Podocin (Nphs2), Rattus norvegicus

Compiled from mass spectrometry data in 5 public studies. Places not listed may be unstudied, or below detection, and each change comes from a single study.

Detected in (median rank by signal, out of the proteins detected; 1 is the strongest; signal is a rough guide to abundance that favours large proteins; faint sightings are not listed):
* glomerulus — #160 of 6200 (1 study)
* kidney tubules — #1100 of 5900 (1 study)
* urine — #1100 of 1900 (1 study)
* kidney — #2900 of 6200 (4 studies, 1800 to 3100)

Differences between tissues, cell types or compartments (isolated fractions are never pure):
* Rattus norvegicus; tubules vs glomeruli, after ex vivo perifusion: 12× lower (n=3)